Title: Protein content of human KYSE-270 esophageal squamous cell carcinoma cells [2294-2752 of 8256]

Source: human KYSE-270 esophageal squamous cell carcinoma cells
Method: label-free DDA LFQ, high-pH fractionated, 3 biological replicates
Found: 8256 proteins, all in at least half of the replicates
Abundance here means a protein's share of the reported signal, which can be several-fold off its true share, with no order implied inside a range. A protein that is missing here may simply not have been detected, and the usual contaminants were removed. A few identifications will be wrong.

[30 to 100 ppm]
gene name	protein id	protein name
AAR2	Q9Y312	Protein AAR2 homolog
ABAT	P80404	4-aminobutyrate aminotransferase, mitochondrial
ABHD11	Q8NFV4	sn-1-specific diacylglycerol lipase ABHD11
ABHD14B	Q96IU4	Putative protein-lysine deacylase ABHD14B
ADD2	P35612	Beta-adducin
ADK	P55263	Adenosine kinase
ADPGK	Q9BRR6	ADP-dependent glucokinase
AIP	O00170	AH receptor-interacting protein
AK3	Q9UIJ7	GTP:AMP phosphotransferase AK3, mitochondrial
AKR7A2	O43488	Aflatoxin B1 aldehyde reductase member 2
ALDH6A1	Q02252	Methylmalonate-semialdehyde/malonate-semialdehyde dehydrogenase [acylating], mitochondrial
ALKBH5	Q6P6C2	RNA demethylase ALKBH5
ALPG	P10696	Alkaline phosphatase, germ cell type
ANAPC1	Q9H1A4	Anaphase-promoting complex subunit 1
ANAPC5	Q9UJX4	Anaphase-promoting complex subunit 5
ANAPC7	Q9UJX3	Anaphase-promoting complex subunit 7
ANK2	Q01484	Ankyrin-2
ANKFY1	Q9P2R3	Rabankyrin-5
APEH	P13798	Acylamino-acid-releasing enzyme
APLP2	Q06481	Amyloid beta precursor like protein 2
APOE	P02649	Apolipoprotein E
ARF6	P62330	ADP-ribosylation factor 6
ARFGAP2	Q8N6H7	ADP-ribosylation factor GTPase-activating protein 2
ARFGEF1	Q9Y6D6	Brefeldin A-inhibited guanine nucleotide-exchange protein 1
ARGLU1	Q9NWB6	Arginine and glutamate-rich protein 1
ARHGDIB	P52566	Rho GDP-dissociation inhibitor 2
ARID1B	Q8NFD5	AT-rich interactive domain-containing protein 1B
ARMC1	Q9NVT9	Armadillo repeat-containing protein 1
ARMCX3	Q9UH62	Armadillo repeat-containing X-linked protein 3
ATP5MK	Q96IX5	ATP synthase F(0) complex subunit k, mitochondrial
ATP6AP2	O75787	Renin receptor
ATP6V0A1	Q93050	V-type proton ATPase 116 kDa subunit a 1
ATP6V0D1	P61421	V-type proton ATPase subunit d 1
ATP6V1C1	P21283	V-type proton ATPase subunit C 1
ATXN10	Q9UBB4	Ataxin-10
BCCIP	Q9P287	BRCA2 and CDKN1A-interacting protein
BCKDHA	P12694	2-oxoisovalerate dehydrogenase subunit alpha, mitochondrial
BEND3	Q5T5X7	BEN domain-containing protein 3
BHLHA15	Q7RTS1	Class A basic helix-loop-helix protein 15
BLM	P54132	RecQ-like DNA helicase BLM
BLMH	Q13867	Bleomycin hydrolase
BOD1L1	Q8NFC6	Biorientation of chromosomes in cell division protein 1-like 1
BROX	Q5VW32	BRO1 domain-containing protein BROX
C11orf98	E9PRG8	Uncharacterized protein C11orf98
CACTIN	Q8WUQ7	Splicing factor Cactin
CAPG	P40121	Macrophage-capping protein
CAPNS1	P04632	Calpain small subunit 1
CARMIL1	Q5VZK9	F-actin-uncapping protein LRRC16A
CARS1	P49589	Cysteine--tRNA ligase, cytoplasmic
CASP1	P29466	Caspase-1
CAVIN3	Q969G5	Caveolae-associated protein 3
CC2D1A	Q6P1N0	Coiled-coil and C2 domain-containing protein 1A
CCDC12	Q8WUD4	Coiled-coil domain-containing protein 12
CCDC124	Q96CT7	Coiled-coil domain-containing protein 124
CCN1	O00622	CCN family member 1
CD276	Q5ZPR3	CD276 antigen
CD59	P13987	CD59 glycoprotein
CDC23	Q9UJX2	Cell division cycle protein 23 homolog
CDC42BPB	Q9Y5S2	Serine/threonine-protein kinase MRCK beta
CDCA2	Q69YH5	Cell division cycle-associated protein 2
CDCP1	Q9H5V8	CUB domain-containing protein 1
CDK9	P50750	Cyclin-dependent kinase 9
CEP250	Q9BV73	Centrosome-associated protein CEP250
CGN	Q9P2M7	Cingulin
CHD2	O14647	Chromodomain-helicase-DNA-binding protein 2
CIAPIN1	Q6FI81	Anamorsin
CISD2	Q8N5K1	CDGSH iron-sulfur domain-containing protein 2
CLINT1	Q14677	Clathrin interactor 1
CLMN	Q96JQ2	Calmin
CLPP	Q16740	ATP-dependent Clp protease proteolytic subunit, mitochondrial
CLTA	P09496	Clathrin light chain A
CNOT7	Q9UIV1	CCR4-NOT transcription complex subunit 7
COA3	Q9Y2R0	Cytochrome c oxidase assembly factor 3 homolog, mitochondrial
COG3	Q96JB2	Conserved oligomeric Golgi complex subunit 3
COG7	P83436	Conserved oligomeric Golgi complex subunit 7
COPG2	Q9UBF2	Coatomer subunit gamma-2
COPS3	Q9UNS2	COP9 signalosome complex subunit 3
COQ5	Q5HYK3	2-methoxy-6-polyprenyl-1,4-benzoquinol methylase, mitochondrial
COQ6	Q9Y2Z9	Ubiquinone biosynthesis monooxygenase COQ6, mitochondrial
COQ9	O75208	Ubiquinone biosynthesis protein COQ9, mitochondrial
CORO1A	P31146	Coronin-1A
COX6B1	P14854	Cytochrome c oxidase subunit 6B1
COX7A2L	O14548	Cytochrome c oxidase subunit 7A2-like, mitochondrial
CRKL	P46109	Crk-like protein
CSNK1A1	P48729	Casein kinase I isoform alpha
CSRP2	Q16527	Cysteine and glycine-rich protein 2
CTCF	P49711	Transcriptional repressor CTCF
CTNNA2	P26232	Catenin alpha-2
CTSC	P53634	Dipeptidyl peptidase 1
CWF19L1	Q69YN2	CWF19-like protein 1
CYRIB	Q9NUQ9	CYFIP-related Rac1 interactor B
CZIB	Q9NWV4	CXXC motif containing zinc binding protein
DAG1	Q14118	Dystroglycan 1
DBR1	Q9UK59	Lariat debranching enzyme
DCAF7	P61962	DDB1- and CUL4-associated factor 7
DDX49	Q9Y6V7	Probable ATP-dependent RNA helicase DDX49
DGLUCY	Q7Z3D6	D-glutamate cyclase, mitochondrial
DHRS4	Q9BTZ2	Dehydrogenase/reductase SDR family member 4
DHRS7B	Q6IAN0	Dehydrogenase/reductase SDR family member 7B
DHTKD1	Q96HY7	2-oxoadipate dehydrogenase complex component E1
DHX57	Q6P158	Putative ATP-dependent RNA helicase DHX57
DICER1	Q9UPY3	Endoribonuclease Dicer
DMAP1	Q9NPF5	DNA methyltransferase 1-associated protein 1
DMD	P11532	Dystrophin
DR1	Q01658	Protein Dr1
DTX3L	Q8TDB6	E3 ubiquitin-protein ligase DTX3L
DYNC1LI1	Q9Y6G9	Cytoplasmic dynein 1 light intermediate chain 1
DYNLL1	P63167	Dynein light chain 1, cytoplasmic
ECI2	O75521	Enoyl-CoA delta isomerase 2
EFHD1	Q9BUP0	EF-hand domain-containing protein D1
EHBP1L1	Q8N3D4	EH domain-binding protein 1-like protein 1
EIF2B1	Q14232	Translation initiation factor eIF2B subunit alpha
EIF2B3	Q9NR50	Translation initiation factor eIF2B subunit gamma
EIF2B4	Q9UI10	Translation initiation factor eIF2B subunit delta
EIF2B5	Q13144	Translation initiation factor eIF2B subunit epsilon
EIF4E	P06730	Eukaryotic translation initiation factor 4E
ELOA	Q14241	Elongin-A
EMC2	Q15006	ER membrane protein complex subunit 2
EMC7	Q9NPA0	Endoplasmic reticulum membrane protein complex subunit 7
EMC8	O43402	ER membrane protein complex subunit 8
ENO2	P09104	Gamma-enolase
ENTPD2	Q9Y5L3	Ectonucleoside triphosphate diphosphohydrolase 2
ENY2	Q9NPA8	Transcription and mRNA export factor ENY2
EPN2	O95208	Epsin-2
EXD2	Q9NVH0	Exonuclease 3'-5' domain-containing protein 2
EXOC1	Q9NV70	Exocyst complex component 1
EXOC3	O60645	Exocyst complex component 3
EXOC4	Q96A65	Exocyst complex component 4
EXOC5	O00471	Exocyst complex component 5
EXOSC4	Q9NPD3	Exosome complex component RRP41
EXOSC5	Q9NQT4	Exosome complex component RRP46
EXOSC9	Q06265	Exosome complex component RRP45
FAM114A1	Q8IWE2	Protein NOXP20
FAM193A	P78312	Protein FAM193A
FAM91A1	Q658Y4	Protein FAM91A1
FAM98A	Q8NCA5	Protein FAM98A
FANCD2	Q9BXW9	Fanconi anemia group D2 protein
FAT1	Q14517	Protocadherin Fat 1
FECH	P22830	Ferrochelatase, mitochondrial
FGFBP1	Q14512	Fibroblast growth factor-binding protein 1
FHL1	Q13642	Four and a half LIM domains protein 1
FIBP	O43427	Acidic fibroblast growth factor intracellular-binding protein
FKBP15	Q5T1M5	FK506-binding protein 15
FKBP1A	P62942	Peptidyl-prolyl cis-trans isomerase FKBP1A
FLAD1	Q8NFF5	FAD synthase
FNBP4	Q8N3X1	Formin-binding protein 4
FOSL1	P15407	Fos-related antigen 1
FRMD8	Q9BZ67	FERM domain-containing protein 8
FSTL1	Q12841	Follistatin-related protein 1
FXR2	P51116	RNA-binding protein FXR2
GABPA	Q06546	GA-binding protein alpha chain
GALE	Q14376	UDP-glucose 4-epimerase
GALNT6	Q8NCL4	Polypeptide N-acetylgalactosaminyltransferase 6
GBA1	P04062	Lysosomal acid glucosylceramidase
GEMIN4	P57678	Gem-associated protein 4
GJA1	P17302	Gap junction alpha-1 protein
GLRX5	Q86SX6	Glutaredoxin-related protein 5, mitochondrial
GNB4	Q9HAV0	Guanine nucleotide-binding protein subunit beta-4
GOPC	Q9HD26	Golgi-associated PDZ and coiled-coil motif-containing protein
GPR89B/GPR89A	P0CG08	Golgi pH regulator B
GPT2	Q8TD30	Alanine aminotransferase 2
GRN	P28799	Progranulin
GSK3B	P49841	Glycogen synthase kinase-3 beta
GTF2B	Q00403	Transcription initiation factor IIB
GTF2E1	P29083	General transcription factor IIE subunit 1
GTF3C2	Q8WUA4	General transcription factor 3C polypeptide 2
HBS1L	Q9Y450	HBS1-like protein
HCCS	P53701	Holocytochrome c-type synthase
HERC2	O95714	E3 ubiquitin-protein ligase HERC2
HMGCS1	Q01581	Hydroxymethylglutaryl-CoA synthase, cytoplasmic
HMGN5	P82970	High mobility group nucleosome-binding domain-containing protein 5
HSD17B11	Q8NBQ5	Estradiol 17-beta-dehydrogenase 11
HSD17B7	P56937	3-keto-steroid reductase/17-beta-hydroxysteroid dehydrogenase 7
HSD17B8	Q92506	(3R)-3-hydroxyacyl-CoA dehydrogenase
HTRA2	O43464	Serine protease HTRA2, mitochondrial
IBA57	Q5T440	Iron-sulfur cluster assembly factor IBA57, mitochondrial
IFITM3	Q01628	Interferon-induced transmembrane protein 3
IGSF8	Q969P0	Immunoglobulin superfamily member 8
IKBIP	Q70UQ0	Inhibitor of nuclear factor kappa-B kinase-interacting protein
INTS11	Q5TA45	Integrator complex subunit 11
INTS13	Q9NVM9	Integrator complex subunit 13
INTS7	Q9NVH2	Integrator complex subunit 7
INTS8	Q75QN2	Integrator complex subunit 8
IQGAP3	Q86VI3	Ras GTPase-activating-like protein IQGAP3
IRF2BPL	Q9H1B7	Probable E3 ubiquitin-protein ligase IRF2BPL
IRF6	O14896	Interferon regulatory factor 6
ISCA2	Q86U28	Iron-sulfur cluster assembly 2 homolog, mitochondrial
ITCH	Q96J02	E3 ubiquitin-protein ligase Itchy homolog
ITGB5	P18084	Integrin beta-5
ITGB6	P18564	Integrin beta-6
JAK1	P23458	Tyrosine-protein kinase JAK1
KAT7	O95251	Histone acetyltransferase KAT7
KDM5C	P41229	Lysine-specific demethylase 5C
KEAP1	Q14145	Kelch-like ECH-associated protein 1
KIF20B	Q96Q89	Kinesin-like protein KIF20B
KIF23	Q02241	Kinesin-like protein KIF23
KIFBP	Q96EK5	KIF-binding protein
KLC1	Q07866	Kinesin light chain 1
KNTC1	P50748	Kinetochore-associated protein 1
LAMA1	P25391	Laminin subunit alpha-1
LAMB2	P55268	Laminin subunit beta-2
LAMC2	Q13753	Laminin subunit gamma-2
LAMP2	P13473	Lysosome-associated membrane glycoprotein 2
LAMTOR3	Q9UHA4	Ragulator complex protein LAMTOR3
LANCL2	Q9NS86	LanC-like protein 2
LARS2	Q15031	Leucine--tRNA ligase, mitochondrial
LCLAT1	Q6UWP7	Lysocardiolipin acyltransferase 1
LEO1	Q8WVC0	RNA polymerase-associated protein LEO1
LIG1	P18858	DNA ligase 1
LLGL2	Q6P1M3	LLGL scribble cell polarity complex component 2
LRRC8C	Q8TDW0	Volume-regulated anion channel subunit LRRC8C
LRWD1	Q9UFC0	Leucine-rich repeat and WD repeat-containing protein 1
LSM14B	Q9BX40	Protein LSM14 homolog B
LUC7L2	Q9Y383	Putative RNA-binding protein Luc7-like 2
LYPLA1	O75608	Acyl-protein thioesterase 1
M6PR	P20645	Cation-dependent mannose-6-phosphate receptor
MACROD1	Q9BQ69	ADP-ribose glycohydrolase MACROD1
MAN1B1	Q9UKM7	Endoplasmic reticulum mannosyl-oligosaccharide 1,2-alpha-mannosidase
MAN2B1	O00754	Lysosomal alpha-mannosidase
MAP7	Q14244	Ensconsin
MBLAC2	Q68D91	Acyl-coenzyme A thioesterase MBLAC2
MBOAT7	Q96N66	Membrane-bound acylglycerophosphatidylinositol O-acyltransferase MBOAT7
MCM3AP	O60318	Germinal-center associated nuclear protein
MECP2	P51608	Methyl-CpG-binding protein 2
MED16	Q9Y2X0	Mediator of RNA polymerase II transcription subunit 16
MED4	Q9NPJ6	Mediator of RNA polymerase II transcription subunit 4
MEPCE	Q7L2J0	7SK snRNA methylphosphate capping enzyme
METAP2	P50579	Methionine aminopeptidase 2
MFAP1	P55081	Microfibrillar-associated protein 1
MFF	Q9GZY8	Mitochondrial fission factor
MIDEAS	Q6PJG2	Mitotic deacetylase-associated SANT domain protein
MINPP1	Q9UNW1	Multiple inositol polyphosphate phosphatase 1
MIX23	Q4VC31	Protein MIX23
MORC2	Q9Y6X9	ATPase MORC2
MORC3	Q14149	MORC family CW-type zinc finger protein 3
MRPL16	Q9NX20	Large ribosomal subunit protein uL16m
MRPL18	Q9H0U6	Large ribosomal subunit protein uL18m
MRPL23	Q16540	Large ribosomal subunit protein uL23m
MRPL24	Q96A35	Large ribosomal subunit protein uL24m
MRPL46	Q9H2W6	Large ribosomal subunit protein mL46
MRPL47	Q9HD33	Large ribosomal subunit protein uL29m
MRPL48	Q96GC5	Large ribosomal subunit protein mL48
MRPL58	Q14197	Large ribosomal subunit protein mL62
MRPS18B	Q9Y676	Small ribosomal subunit protein mS40
MRPS25	P82663	Small ribosomal subunit protein mS25
MRPS6	P82932	Small ribosomal subunit protein bS6m
MTA3	Q9BTC8	Metastasis-associated protein MTA3
MTAP	Q13126	S-methyl-5'-thioadenosine phosphorylase
MTCH1	Q9NZJ7	Mitochondrial carrier homolog 1
MTIF2	P46199	Translation initiation factor IF-2, mitochondrial
NAA10	P41227	N-alpha-acetyltransferase 10
NACC1	Q96RE7	Nucleus accumbens-associated protein 1
NAPA	P54920	Alpha-soluble NSF attachment protein
NARS2	Q96I59	Asparaginyl-tRNA synthetase
NBN	O60934	Nibrin
NDRG1	Q92597	Protein NDRG1
NDUFA11	Q86Y39	NADH dehydrogenase [ubiquinone] 1 alpha subcomplex subunit 11
NDUFA2	O43678	NADH dehydrogenase [ubiquinone] 1 alpha subcomplex subunit 2
NDUFA7	O95182	NADH dehydrogenase [ubiquinone] 1 alpha subcomplex subunit 7
NDUFAF7	Q7L592	Protein arginine methyltransferase NDUFAF7, mitochondrial
NDUFB9	Q9Y6M9	NADH dehydrogenase [ubiquinone] 1 beta subcomplex subunit 9
NDUFS8	O00217	NADH dehydrogenase [ubiquinone] iron-sulfur protein 8, mitochondrial
NELFA	Q9H3P2	Negative elongation factor A
NELFCD	Q8IXH7	Negative elongation factor C/D
NEU1	Q99519	Sialidase-1
NF1	P21359	Neurofibromin
NIPSNAP2	O75323	Protein NipSnap homolog 2
NKTR	P30414	NK-tumor recognition protein
NOB1	Q9ULX3	RNA-binding protein NOB1
NOM1	Q5C9Z4	Nucleolar MIF4G domain-containing protein 1
NT5C2	P49902	Cytosolic purine 5'-nucleotidase
NT5C3A	Q9H0P0	Cytosolic 5'-nucleotidase 3A
NT5DC3	Q86UY8	5'-nucleotidase domain-containing protein 3
NUCKS1	Q9H1E3	Nuclear ubiquitous casein and cyclin-dependent kinase substrate 1
NUDT16L1	Q9BRJ7	Tudor-interacting repair regulator protein
NUDT5	Q9UKK9	ADP-sugar pyrophosphatase
NUP35	Q8NFH5	Nucleoporin NUP35
NUP37	Q8NFH4	Nucleoporin Nup37
NUP58	Q9BVL2	Nucleoporin p58/p45
OCIAD2	Q56VL3	OCIA domain-containing protein 2
OXSR1	O95747	Serine/threonine-protein kinase OSR1
P3H4	Q92791	Endoplasmic reticulum protein SC65
PACSIN2	Q9UNF0	Protein kinase C and casein kinase substrate in neurons protein 2
PARS2	Q7L3T8	Probable proline--tRNA ligase, mitochondrial
PARVA	Q9NVD7	Alpha-parvin
PCCA	P05165	Propionyl-CoA carboxylase alpha chain, mitochondrial
PCNP	Q8WW12	PEST proteolytic signal-containing nuclear protein
PCNT	O95613	Pericentrin
PDAP1	Q13442	28 kDa heat- and acid-stable phosphoprotein
PDK3	Q15120	[Pyruvate dehydrogenase (acetyl-transferring)] kinase isozyme 3, mitochondrial
PDLIM7	Q9NR12	PDZ and LIM domain protein 7
PEDS1	A5PLL7	Plasmanylethanolamine desaturase 1
PGM2	Q96G03	Phosphopentomutase
PHF14	O94880	PHD finger protein 14
PHLDB2	Q86SQ0	Pleckstrin homology-like domain family B member 2
PI4K2A	Q9BTU6	Phosphatidylinositol 4-kinase type 2-alpha
PI4KA	P42356	Phosphatidylinositol 4-kinase alpha
PIGU	Q9H490	GPI-anchor transamidase component PIGU
PIP4K2C	Q8TBX8	Phosphatidylinositol 5-phosphate 4-kinase type-2 gamma
PLCB3	Q01970	1-phosphatidylinositol 4,5-bisphosphate phosphodiesterase beta-3
PLK1	P53350	Serine/threonine-protein kinase PLK1
PLPBP	O94903	Pyridoxal phosphate homeostasis protein
PLSCR1	O15162	Phospholipid scramblase 1
PNO1	Q9NRX1	RNA-binding protein PNO1
PNPO	Q9NVS9	Pyridoxine-5'-phosphate oxidase
POLD2	P49005	DNA polymerase delta subunit 2
POLR2G	P62487	DNA-directed RNA polymerase II subunit RPB7
POLR2H	P52434	DNA-directed RNA polymerases I, II, and III subunit RPABC3
POLRMT	O00411	DNA-directed RNA polymerase, mitochondrial
POM121	Q96HA1	Nuclear envelope pore membrane protein POM 121
PON2	Q15165	Serum paraoxonase/arylesterase 2
POU2F1	P14859	POU domain, class 2, transcription factor 1
PPIC	P45877	Peptidyl-prolyl cis-trans isomerase C
PPIG	Q13427	Peptidyl-prolyl cis-trans isomerase G
PPIH	O43447	Peptidyl-prolyl cis-trans isomerase H
PPP2R2A	P63151	Serine/threonine-protein phosphatase 2A 55 kDa regulatory subunit B alpha isoform
PPP2R5D	Q14738	Serine/threonine-protein phosphatase 2A 56 kDa regulatory subunit delta isoform
PPP4C	P60510	Serine/threonine-protein phosphatase 4 catalytic subunit
PPP6R3	Q5H9R7	Serine/threonine-protein phosphatase 6 regulatory subunit 3
PPWD1	Q96BP3	Peptidylprolyl isomerase domain and WD repeat-containing protein 1
PRC1	O43663	Protein regulator of cytokinesis 1
PRCC	Q92733	Proline-rich protein PRCC
PREB	Q9HCU5	Guanine nucleotide-exchange factor SEC12
PRKAA1	Q13131	5'-AMP-activated protein kinase catalytic subunit alpha-1
PRKCI	P41743	Protein kinase C iota type
PROCR	Q9UNN8	Endothelial protein C receptor
PRPSAP1	Q14558	Phosphoribosyl pyrophosphate synthase-associated protein 1
PSEN1	P49768	Presenilin-1
PSMG1	O95456	Proteasome assembly chaperone 1
PTBP2	Q9UKA9	Polypyrimidine tract-binding protein 2
PTGES3	Q15185	Prostaglandin E synthase 3
PTK2	Q05397	Focal adhesion kinase 1
PTMS	P20962	Parathymosin
PTPRK	Q15262	Receptor-type tyrosine-protein phosphatase kappa
PUM1	Q14671	Pumilio homolog 1
PURA	Q00577	Transcriptional activator protein Pur-alpha
PYCARD	Q9ULZ3	Apoptosis-associated speck-like protein containing a CARD
QDPR	P09417	Dihydropteridine reductase
QTRT1	Q9BXR0	Queuine tRNA-ribosyltransferase catalytic subunit 1
RAB43	Q86YS6	Ras-related protein Rab-43
RANBP1	P43487	Ran-specific GTPase-activating protein
RANBP3	Q9H6Z4	Ran-binding protein 3
RBM42	Q9BTD8	RNA-binding protein 42
RDH10	Q8IZV5	Retinol dehydrogenase 10
RDH14	Q9HBH5	Retinol dehydrogenase 14
RHBDF2	Q6PJF5	Inactive rhomboid protein 2
RHOG	P84095	Rho-related GTP-binding protein RhoG
RIDA	P52758	2-iminobutanoate/2-iminopropanoate deaminase
RING1	Q06587	E3 ubiquitin-protein ligase RING1
RLF	Q13129	Zinc finger protein Rlf
RO60	P10155	RNA-binding protein RO60
ROCK1	Q13464	Rho-associated protein kinase 1
RP2	O75695	Protein XRP2
RPA2	P15927	Replication protein A 32 kDa subunit
RPA3	P35244	Replication protein A 14 kDa subunit
RPF1	Q9H9Y2	Ribosome production factor 1
RPL36AL	Q969Q0	Ribosomal protein eL42-like
RPS29	P62273	Small ribosomal subunit protein uS14
RRP15	Q9Y3B9	RRP15-like protein
RTF1	Q92541	RNA polymerase-associated protein RTF1 homolog
RTKN	Q9BST9	Rhotekin
S100A13	Q99584	Protein S100-A13
SAE1	Q9UBE0	SUMO-activating enzyme subunit 1
SCAF1	Q9H7N4	Splicing factor, arginine/serine-rich 19
SCARB1	Q8WTV0	Scavenger receptor class B member 1
SCCPDH	Q8NBX0	Saccharopine dehydrogenase-like oxidoreductase
SCRN1	Q12765	Secernin-1
SDAD1	Q9NVU7	Protein SDA1 homolog
SDCBP	O00560	Syntenin-1
SDF2	Q99470	Stromal cell-derived factor 2
SEC23IP	Q9Y6Y8	SEC23-interacting protein
SEC61G	P60059	Protein transport protein Sec61 subunit gamma
SH3BP4	Q9P0V3	SH3 domain-binding protein 4
SKIC3	Q6PGP7	Superkiller complex protein 3
SLC33A1	O00400	Acetyl-coenzyme A transporter 1
SLC44A2	Q8IWA5	Choline transporter-like protein 2
SMARCD1	Q96GM5	SWI/SNF-related matrix-associated actin-dependent regulator of chromatin subfamily D member 1
SNCA	P37840	Alpha-synuclein
SNX27	Q96L92	Sorting nexin-27
SNX9	Q9Y5X1	Sorting nexin-9
SORD	Q00796	Sorbitol dehydrogenase
SP3	Q02447	Transcription factor Sp3
SPAG1	Q07617	Sperm-associated antigen 1
SPATS2L	Q9NUQ6	SPATS2-like protein
SQLE	Q14534	Squalene monooxygenase
SRC	P12931	Proto-oncogene tyrosine-protein kinase Src
SRFBP1	Q8NEF9	Serum response factor-binding protein 1
SRPK1	Q96SB4	SRSF protein kinase 1
SSR3	Q9UNL2	Translocon-associated protein subunit gamma
STAG1	Q8WVM7	Cohesin subunit SA-1
STAU2	Q9NUL3	Double-stranded RNA-binding protein Staufen homolog 2
STK10	O94804	Serine/threonine-protein kinase 10
STK26	Q9P289	Serine/threonine-protein kinase 26
STT3B	Q8TCJ2	Dolichyl-diphosphooligosaccharide--protein glycosyltransferase subunit STT3B
STX16	O14662	Syntaxin-16
STX5	Q13190	Syntaxin-5
STX7	O15400	Syntaxin-7
STX8	Q9UNK0	Syntaxin-8
STXBP1	P61764	Syntaxin-binding protein 1
SYAP1	Q96A49	Synapse-associated protein 1
SYNGR2	O43760	Synaptogyrin-2
TAF2	Q6P1X5	Transcription initiation factor TFIID subunit 2
TAOK3	Q9H2K8	Serine/threonine-protein kinase TAO3
TAP1	Q03518	Antigen peptide transporter 1
TCF20	Q9UGU0	Transcription factor 20
TENM2	Q9NT68	Teneurin-2
TENM3	Q9P273	Teneurin-3
TERF2	Q15554	Telomeric repeat-binding factor 2
TFAP4	Q01664	Transcription factor AP-4
THEM6	Q8WUY1	Protein THEM6
THNSL1	Q8IYQ7	Threonine synthase-like 1
THOC3	Q96J01	THO complex subunit 3
THUMPD1	Q9NXG2	THUMP domain-containing protein 1
TIMM10	P62072	Mitochondrial import inner membrane translocase subunit Tim10
TIMM23/TIMM23B	O14925	Mitochondrial import inner membrane translocase subunit Tim23
TIMM29	Q9BSF4	Mitochondrial import inner membrane translocase subunit Tim29
TIMMDC1	Q9NPL8	Complex I assembly factor TIMMDC1, mitochondrial
TK1	P04183	Thymidine kinase, cytosolic
TMCO1	Q9UM00	Calcium load-activated calcium channel
TMED1	Q13445	Transmembrane emp24 domain-containing protein 1
TMEM11	P17152	Transmembrane protein 11, mitochondrial
TMEM201	Q5SNT2	Transmembrane protein 201
TMX3	Q96JJ7	Protein disulfide-isomerase TMX3
TOMM20	Q15388	Mitochondrial import receptor subunit TOM20 homolog
TRAM1	Q15629	Translocating chain-associated membrane protein 1
TSNAX	Q99598	Translin-associated protein X
TUBA4A	P68366	Tubulin alpha-4A chain
TUBG1	P23258	Tubulin gamma-1 chain
TUBGCP2	Q9BSJ2	Gamma-tubulin complex component 2
TXNDC17	Q9BRA2	Thioredoxin domain-containing protein 17
TXNRD1	Q16881	Thioredoxin reductase 1, cytoplasmic
UBE2C	O00762	Ubiquitin-conjugating enzyme E2 C
UBE2G2	P60604	Ubiquitin-conjugating enzyme E2 G2
UBE4A	Q14139	Ubiquitin conjugation factor E4 A
UBL4A	P11441	Ubiquitin-like protein 4A
UBQLN2	Q9UHD9	Ubiquilin-2
UBR7	Q8N806	Putative E3 ubiquitin-protein ligase UBR7
UFSP2	Q9NUQ7	Ufm1-specific protease 2
VAC14	Q08AM6	Protein VAC14 homolog
VASP	P50552	Vasodilator-stimulated phosphoprotein
VPS13C	Q709C8	Intermembrane lipid transfer protein VPS13C
VPS4B	O75351	Vacuolar protein sorting-associated protein 4B
VTI1B	Q9UEU0	Vesicle transport through interaction with t-SNAREs homolog 1B
WAPL	Q7Z5K2	Wings apart-like protein homolog
WDR33	Q9C0J8	pre-mRNA 3' end processing protein WDR33
WDR55	Q9H6Y2	WD repeat-containing protein 55
XPR1	Q9UBH6	Solute carrier family 53 member 1
YEATS2	Q9ULM3	YEATS domain-containing protein 2
YKT6	O15498	Synaptobrevin homolog YKT6
YTHDF2	Q9Y5A9	YTH domain-containing family protein 2
YWHAQ	P27348	14-3-3 protein theta
ZC3H13	Q5T200	Zinc finger CCCH domain-containing protein 13
ZFC3H1	O60293	Zinc finger C3H1 domain-containing protein
ZMYM2	Q9UBW7	Zinc finger MYM-type protein 2
ZMYND8	Q9ULU4	MYND-type zinc finger-containing chromatin reader ZMYND8
ZNF185	O15231	Zinc finger protein 185
ZNF24	P17028	Zinc finger protein 24
ZNF622	Q969S3	Cytoplasmic 60S subunit biogenesis factor ZNF622
ZRANB2	O95218	Zinc finger Ran-binding domain-containing protein 2